== Nup43, Nucleoporin 43kD in Drosophila melanogaster [Q9VE85] ==

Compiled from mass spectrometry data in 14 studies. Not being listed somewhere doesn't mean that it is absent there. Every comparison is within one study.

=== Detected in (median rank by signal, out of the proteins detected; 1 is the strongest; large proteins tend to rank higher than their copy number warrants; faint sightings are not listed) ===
- S2R+ cells; rank 1000 of 4200 (1 study)
- embryo; rank 800 of 1600 (1 study)
- head; rank 2600 of 5300 (3 studies, 2500 to 2800)
- prepupa; rank 3100 of 6900 (1 study)
- testis; rank 2900 of 5700 (1 study)

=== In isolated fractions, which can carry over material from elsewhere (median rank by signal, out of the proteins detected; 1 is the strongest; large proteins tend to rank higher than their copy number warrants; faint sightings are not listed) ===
- embryo, nuclear matrix; rank 39 of 1300 (1 study)
- embryo, nucleus; rank 200 of 3600 (1 study)
- L2-4 cells, chromatin; rank 600 of 3400 (1 study)
- L2-4 cells, soluble nuclear extract; rank 780 of 3800 (1 study)
- Kc167 cells, nucleus; rank 780 of 3600 (1 study)
- L2-4 cells, final pellet; rank 800 of 3300 (1 study)

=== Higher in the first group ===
- dissected guts of adult male Drosophila melanogaster; P. entomophila infection (16 h) vs uninfected: 1.8x (n=5)

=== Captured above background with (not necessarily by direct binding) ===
- anti-GFP pull-downs from embryos of Drosophila melanogaster; ORC2-GFP pull-down vs Oregon R control pull-down: quantified only in ORC2-GFP (n=3)
- anti-GFP pull-downs from ovaries of transgenic Drosophila melanogaster flies; Hrp48-GFP pull-down vs GFP alone: quantified only in Hrp48 (n=3)
- anti-GFP pull-downs from ovaries of transgenic Drosophila melanogaster flies; Nanos-GFP pull-down vs GFP alone: quantified only in Nanos (n=3)